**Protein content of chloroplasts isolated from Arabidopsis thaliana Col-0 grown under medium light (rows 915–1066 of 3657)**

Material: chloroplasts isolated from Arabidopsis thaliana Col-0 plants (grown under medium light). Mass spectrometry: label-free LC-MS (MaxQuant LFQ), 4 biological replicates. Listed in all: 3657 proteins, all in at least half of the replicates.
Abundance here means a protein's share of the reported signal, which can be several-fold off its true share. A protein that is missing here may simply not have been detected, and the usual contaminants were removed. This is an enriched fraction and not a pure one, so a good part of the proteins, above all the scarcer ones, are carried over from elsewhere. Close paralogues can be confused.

| id | accession | name | amount (%) | usual location |
| --- | --- | --- | --- | --- |
| KIN14A | Q9LX99 | Kinesin-like protein KIN-14A | 0.015 | nucleus and cytoplasm |
| neoAT3G23700.11 | neoAT3G23700.11 | S1 RNA-binding ribosomal protein 1 | 0.015 |  |
| DHS1 | P29976 | Phospho-2-dehydro-3-deoxyheptonate aldolase 1, chloroplastic | 0.015 | plastid and chloroplast |
| At5g47570 | Q9FGK0 | NADH dehydrogenase [ubiquinone] 1 beta subcomplex subunit 8, mitochondrial | 0.015 | mitochondrion |
| PURA1 | Q9SKZ1 | Transcription factor Pur-alpha 1 | 0.015 | nucleus |
| At5g59250 | Q0WWW9 | D-xylose-proton symporter-like 3, chloroplastic | 0.015 | plastid and chloroplast |
| CYP73A5 | P92994 | Trans-cinnamate 4-monooxygenase | 0.015 | membrane |
| ALY1 | Q8L773 | THO complex subunit 4A | 0.015 | nucleus and nucleoplasm |
| PDX11 | O80448 | Pyridoxal 5'-phosphate synthase subunit PDX1.1 | 0.015 | cytoplasm |
| RPN1A | Q9SIV2 | 26S proteasome non-ATPase regulatory subunit 2 homolog A | 0.015 | nucleus and cytoplasm |
| RPN3A | Q9LNU4 | 26S proteasome non-ATPase regulatory subunit 3 homolog A | 0.015 |  |
| TPR2 | Q9LRZ0 | Topless-related protein 2 | 0.015 | nucleus |
| SEC13A | Q9SRI1 | Protein transport protein SEC13 homolog A | 0.015 | Golgi and endoplasmic reticulum |
| RABA1A | P28185 | Ras-related protein RABA1a | 0.015 | cell membrane |
| UCR1-1/UCR1-2 | Q94JS0 | Cytochrome b-c1 complex subunit Rieske-1, mitochondrial | 0.015 | mitochondrion |
| DJA6 | Q9SJZ7 | Chaperone protein dnaJ A6, chloroplastic | 0.015 | plastid and chloroplast |
| At3g23300 | Q8H118 | Probable methyltransferase PMT1 | 0.015 | Golgi |
| ndhM | Q2V2S7 | NAD(P)H-quinone oxidoreductase subunit M, chloroplastic | 0.015 | plastid and chloroplast |
| At5g22580 | Q9FK81 | Stress-response A/B barrel domain-containing protein At5g22580 | 0.015 |  |
| AT3G62360 | AT3G62360 | Carbohydrate-binding-like fold | 0.015 |  |
| AT5G61220 | AT5G61220 | LYR family of Fe/S cluster biogenesis protein | 0.015 |  |
| MRF3 | Q8W4Q4 | MA3 DOMAIN-CONTAINING TRANSLATION REGULATORY FACTOR 3 | 0.015 | nucleus and cytoplasm |
| CRT2 | Q38858 | Calreticulin-2 | 0.015 | endoplasmic reticulum |
| AT1G10510 | AT1G10510 | embryo defective 2004 | 0.015 |  |
| At1g26850 | B9DFI7 | Probable methyltransferase PMT2 | 0.015 | Golgi |
| rpoB | P50546 | DNA-directed RNA polymerase subunit beta | 0.015 | plastid and chloroplast |
| neoAT5G16660.21 | neoAT5G16660.21 | Low-density receptor-like protein | 0.014 |  |
| GC1 | Q9SJU9 | Epimerase family protein SDR39U1 homolog, chloroplastic | 0.014 | plastid and chloroplast |
| AT5G62700.1 | AT5G62700.1 | tubulin beta chain 3 | 0.014 |  |
| At1g77710 | Q9CA23 | Ubiquitin-fold modifier 1 | 0.014 |  |
| PATL2 | Q56ZI2 | Patellin-2 | 0.014 | membrane and cytoplasm |
| At1g54690/At1g08880 | Q9S9K7 | Probable histone H2AXb | 0.014 | nucleus and chromosome |
| ATHX | Q8LD49 | Thioredoxin X, chloroplastic | 0.014 | plastid and chloroplast |
| POP2 | Q94CE5 | Gamma-aminobutyrate transaminase POP2, mitochondrial | 0.014 | mitochondrion |
| CIB22 | Q945M1 | NADH dehydrogenase [ubiquinone] 1 beta subcomplex subunit 9 | 0.014 | mitochondrion |
| At5g61970 | AT5G61970 | signal recognition particle-related / SRP-like protein | 0.014 |  |
| IMPA2 | F4JL11 | Importin subunit alpha-2 | 0.014 | nucleus |
| At1g47710 | Q9S7T8 | Serpin-ZX | 0.014 | secreted and extracellular space |
| neoAT5G42070.11 | neoAT5G42070.11 | hypothetical protein | 0.014 |  |
| SCY1 | Q38885 | Preprotein translocase subunit SCY1, chloroplastic | 0.014 | plastid and chloroplast |
| neoAT5G06290.21 | neoAT5G06290.21 |  | 0.014 |  |
| CJD1 | Q93WG3 | Protein CHLOROPLAST J-LIKE DOMAIN 1, chloroplastic | 0.014 | plastid and chloroplast |
| SMT2 | Q39227 | 24-methylenesterol C-methyltransferase 2 | 0.014 |  |
| SRP-54C | P49967 | Signal recognition particle subunit SRP54 3 | 0.014 | cytoplasm and endoplasmic reticulum |
| IAR4 | Q8H1Y0 | Pyruvate dehydrogenase E1 component subunit alpha-2, mitochondrial | 0.014 | mitochondrion |
| neoAT3G24160.11 | neoAT3G24160.11 | putative type 1 membrane protein | 0.014 |  |
| AT2G35410 | AT2G35410 | RNA-binding (RRM/RBD/RNP motifs) family protein | 0.014 |  |
| ACP3 | P25702 | Acyl carrier protein 3, chloroplastic | 0.014 | plastid and chloroplast |
| AT5G54760.4 | AT5G54760.4 | Translation initiation factor SUI1 family protein | 0.014 |  |
| LDL1 | Q8VXV7 | Lysine-specific histone demethylase 1 homolog 1 | 0.014 | nucleus and cytoplasm |
| At1g79010 | Q42599 | NADH dehydrogenase [ubiquinone] iron-sulfur protein 8-A, mitochondrial | 0.014 | mitochondrion |
| At4g20150 | AT4G20150 | excitatory amino acid transporter | 0.014 |  |
| RPS20 | Q9ASV6 | Small ribosomal subunit protein bS20c | 0.014 | plastid and chloroplast |
| GRF5 | P42645 | 14-3-3-like protein GF14 upsilon | 0.014 | cytoplasm and nucleus |
| UCRQ-2/UCRQ-1 | Q9FLB7 | Cytochrome b-c1 complex subunit 8-2, mitochondrial | 0.014 | mitochondrion |
| SEC24B | Q9M291 | Protein transport protein SEC24 B | 0.014 | cytoplasmic vesicle and copii-coated vesicle membrane |
| AT3G11780 | AT3G11780 | MD-2-related lipid recognition domain-containing protein / ML domain-containing protein | 0.014 |  |
| At5g07340 | Q38798 | Calnexin homolog 2 | 0.014 | endoplasmic reticulum |
| VTE6 | Q9SYM0 | Protein VTE6, chloroplastic | 0.014 | plastid and chloroplast |
| neoAT2G30200.11 | neoAT2G30200.11 | EMBRYO DEFECTIVE 3147 | 0.014 |  |
| FTSH3 | Q84WU8 | ATP-dependent zinc metalloprotease FTSH 3, mitochondrial | 0.014 | mitochondrion |
| TOM20-2 | P82873 | Mitochondrial import receptor subunit TOM20-2 | 0.014 | mitochondrion |
| HCF101 | Q6STH5 | Fe-S cluster assembly factor HCF101, chloroplastic | 0.014 | plastid and chloroplast |
| LPA3 | Q8H0W0 | Protein LPA3 | 0.014 | plastid and chloroplast |
| SOT17 | Q9FZ80 | Cytosolic sulfotransferase 17 | 0.014 | cytoplasm |
| LHCA2 | Q9SYW8 | Photosystem I chlorophyll a/b-binding protein 2, chloroplastic | 0.014 | plastid and chloroplast |
| LTP5 | Q9XFS7 | Non-specific lipid-transfer protein 5 | 0.014 |  |
| At1g54220 | Q5M729 | Dihydrolipoyllysine-residue acetyltransferase component 3 of pyruvate dehydrogenase complex, mitochondrial | 0.014 | mitochondrion |
| At2g03510 | AT2G03510 | SPFH/Band 7/PHB domain-containing membrane-associated protein family | 0.014 |  |
| ALDH3F1 | Q70E96 | Aldehyde dehydrogenase family 3 member F1 | 0.014 |  |
| PDS | Q07356 | 15-cis-phytoene desaturase, chloroplastic/chromoplastic | 0.014 | plastid and chloroplast |
| ndhO | Q9S829 | NAD(P)H-quinone oxidoreductase subunit O, chloroplastic | 0.014 | plastid and chloroplast |
| CRTISO | Q9M9Y8 | Prolycopene isomerase, chloroplastic | 0.014 | plastid and chloroplast |
| YKT61 | Q9ZRD6 | VAMP-like protein YKT61 | 0.014 | cell membrane |
| NIT1 | P32961 | Nitrilase 1 | 0.014 |  |
| AT4G01883 | AT4G01883 | Polyketide cyclase / dehydrase and lipid transport protein | 0.014 |  |
| At5g18400 | Q8L7Z3 | Anamorsin homolog | 0.014 | cytoplasm and mitochondrion |
| AT3G12480.1 | AT3G12480.1 | nuclear factor Y, subunit C11 | 0.014 |  |
| RP1 | O49562 | Pyruvate, phosphate dikinase regulatory protein 1, chloroplastic | 0.014 | plastid and chloroplast |
| RE | B9DFK5 | Protein RETICULATA, chloroplastic | 0.014 | plastid and chloroplast |
| NOL | Q8LEU3 | Chlorophyll(ide) b reductase NOL, chloroplastic | 0.014 | plastid and chloroplast |
| REC3 | F4HZK4 | Protein REDUCED CHLOROPLAST COVERAGE 3 | 0.014 | nucleus and cytoplasm |
| ERD10 | P42759 | Dehydrin ERD10 | 0.014 |  |
| FKBP17-2 | Q9LDY5 | Peptidyl-prolyl cis-trans isomerase FKBP17-2, chloroplastic | 0.014 | plastid and chloroplast |
| EIF(ISO)4G1 | Q93ZT6 | Eukaryotic translation initiation factor isoform 4G-1 | 0.014 |  |
| EIF4B2 | Q9SAD7 | Eukaryotic translation initiation factor 4B2 | 0.013 | nucleus |
| AT3G11930 | AT3G11930 | Adenine nucleotide alpha hydrolases-like superfamily protein | 0.013 |  |
| OEP37 | O80565 | Outer envelope pore protein 37, chloroplastic | 0.013 | plastid and chloroplast |
| IQD32 | Q9FXI5 | Protein IQ-DOMAIN 32 | 0.013 | nucleus and cytoplasm |
| AT5G14910 | AT5G14910 | Heavy metal transport/detoxification superfamily protein | 0.013 |  |
| AED1 | Q9LEW3 | Aspartyl protease AED1 | 0.013 | secreted and extracellular space |
| AT5G38520 | AT5G38520 | alpha/beta-Hydrolases superfamily protein | 0.013 |  |
| TGG1 | P37702 | Myrosinase 1 | 0.013 | vacuole |
| RPS17B/RPS17D/RPS17A/… | Q9SJ36 | Small ribosomal subunit protein eS17y | 0.013 |  |
| HOL1 | Q0WP12 | Thiocyanate methyltransferase 1 | 0.013 |  |
| At4g29670 | Q8LCT3 | Thioredoxin-like 2-2, chloroplastic | 0.013 | plastid and chloroplast |
| SPS1 | Q94BT0 | Sucrose-phosphate synthase 1 | 0.013 |  |
| FTSZ1 | Q42545 | Cell division protein FtsZ homolog 1, chloroplastic | 0.013 | plastid and chloroplast |
| GPX1 | P52032 | Phospholipid hydroperoxide glutathione peroxidase 1, chloroplastic | 0.013 | plastid and chloroplast |
| neoAT1G28140.11 | neoAT1G28140.11 |  | 0.013 |  |
| ALDH3I1 | Q8W033 | Aldehyde dehydrogenase family 3 member I1, chloroplastic | 0.013 | plastid and chloroplast |
| ABCB25 | Q9LVM1 | ABC transporter B family member 25, mitochondrial | 0.013 | mitochondrion |
| AT1G76010 | AT1G76010 | Alba DNA/RNA-binding protein | 0.013 |  |
| At2g30620 | P26569 | Histone H1.2 | 0.013 | nucleus and chromosome |
| At1g70730 | Q9SGC1 | Probable phosphoglucomutase, cytoplasmic 2 | 0.013 | cytoplasm |
| CCB4 | Q6NQK9 | Protein COFACTOR ASSEMBLY OF COMPLEX C SUBUNIT B CCB4, chloroplastic | 0.013 | plastid and chloroplast |
| FLN2 | F4I0K2 | Fructokinase-like 2, chloroplastic | 0.013 | plastid and chloroplast |
| AT4G12830 | AT4G12830 | alpha/beta-Hydrolases superfamily protein | 0.013 |  |
| RABC1 | O23657 | Ras-related protein RABC1 | 0.013 | cell membrane |
| PIP2-6 | Q9ZV07 | Probable aquaporin PIP2-6 | 0.013 | cell membrane |
| AT5G20060 | AT5G20060 | alpha/beta-Hydrolases superfamily protein | 0.013 |  |
| NHD1 | Q9LT68 | Sodium/proton antiporter 1 | 0.013 | plastid and chloroplast |
| PRXIIE | Q949U7 | Peroxiredoxin-2E, chloroplastic | 0.013 | plastid and chloroplast |
| CERK1 | A8R7E6 | Chitin elicitor receptor kinase 1 | 0.013 | cell membrane |
| At3g51140 | AT3G51140 | DnaJ (DUF3353) | 0.013 |  |
| At2g44640 | AT2G44640 | TRIGALACTOSYLDIACYLGLYCEROL-like protein | 0.013 |  |
| RHM1 | Q9SYM5 | Trifunctional UDP-glucose 4,6-dehydratase/UDP-4-keto-6-deoxy-D-glucose 3,5-epimerase/UDP-4-keto-L-rhamnose-reductase RHM1 | 0.013 | cytoplasm and cytosol |
| AT1G64680 | AT1G64680 | beta-carotene isomerase D27 | 0.013 |  |
| AT2G20920 | AT2G20920 | chaperone (DUF3353) | 0.013 |  |
| At5g13850 | Q6ICZ8 | Nascent polypeptide-associated complex subunit alpha-like protein 3 | 0.013 |  |
| VHA-B2 | Q9SZN1 | V-type proton ATPase subunit B2 | 0.013 | vacuole |
| IF3-2 | O82234 | Translation initiation factor IF3-2, chloroplastic | 0.013 | plastid and chloroplast |
| Mge2 | Q8LB47 | GrpE protein homolog 2, mitochondrial | 0.013 | mitochondrion |
| AT5G14120 | AT5G14120 | Major facilitator superfamily protein | 0.013 |  |
| PAC1 | O81148 | Proteasome subunit alpha type-4-A | 0.013 | cytoplasm and nucleus |
| CSP41A | Q9LYA9 | Chloroplast stem-loop binding protein of 41 kDa a, chloroplastic | 0.013 | plastid and chloroplast |
| At5g08180 | Q9LEY9 | H/ACA ribonucleoprotein complex subunit 2-like protein | 0.013 | nucleus and nucleolus |
| NCL | Q8L636 | Sodium/calcium exchanger NCL | 0.013 | cell membrane and vacuole |
| CPK21/CPK15 | Q9ZSA2 | Calcium-dependent protein kinase 21 | 0.013 | cell membrane |
| MDAR5 | P92947 | Monodehydroascorbate reductase, chloroplastic/mitochondrial | 0.013 | plastid and chloroplast |
| LARP6B | O80567 | La-related protein 6B | 0.013 | nucleus |
| PECT1 | Q9ZVI9 | Ethanolamine-phosphate cytidylyltransferase | 0.013 | mitochondrion |
| ATAB2 | Q9SFB3 | Protein TAB2 homolog, chloroplastic | 0.013 | plastid and chloroplast |
| At4g05540 | AT4G05540 | P-loop containing nucleoside triphosphate hydrolases superfamily protein | 0.013 |  |
| RANBP1A | Q9LMK7 | Ran-binding protein 1 homolog a | 0.013 | nucleus and nuclear pore complex |
| AT1G02475 | AT1G02475 | Polyketide cyclase/dehydrase and lipid transport superfamily protein | 0.013 |  |
| CML12 | P25071 | Calmodulin-like protein 12 | 0.013 |  |
| ASPG1 | Q9LS40 | Protein ASPARTIC PROTEASE IN GUARD CELL 1 | 0.013 | endoplasmic reticulum |
| At5g42570 | AT5G42570 | B-cell receptor-associated 31-like protein | 0.013 |  |
| DRP2B | Q9LQ55 | Dynamin-2B | 0.013 | cytoplasm and cytoskeleton |
| AT3G44330 | AT3G44330 | M28 Zn-peptidase nicastrin | 0.013 |  |
| AT3G02900 | AT3G02900 | Low-density receptor-like protein | 0.013 |  |
| RPS17 | P16180 | Small ribosomal subunit protein uS17c | 0.013 | plastid and chloroplast |
| At5g19370 | Q93WI0 | Rhodanese-like/PpiC domain-containing protein 12, chloroplastic | 0.012 | plastid and chloroplast |
| COG8 | Q84K25 | Conserved oligomeric Golgi complex subunit 8 | 0.012 | Golgi |
| IDH6 | Q8LG77 | Isocitrate dehydrogenase [NAD] catalytic subunit 6, mitochondrial | 0.012 | mitochondrion |
| At5g05200 | Q9ASX5 | Uncharacterized aarF domain-containing protein kinase At5g05200, chloroplastic | 0.012 | plastid and chloroplast |
| AT5G25754 | AT5G25754 | RNA polymerase I-associated factor PAF67 | 0.012 |  |
| EMB2247 | F4KE63 | Valine--tRNA ligase, chloroplastic/mitochondrial 2 | 0.012 | plastid and chloroplast |
| DEGP8 | Q9LU10 | Protease Do-like 8, chloroplastic | 0.012 | plastid and chloroplast |
| PDS5A | B6EUB3 | Sister chromatid cohesion protein PDS5 homolog A | 0.012 | nucleus |
| CCR1 | Q9S9N9 | Cinnamoyl-CoA reductase 1 | 0.012 |  |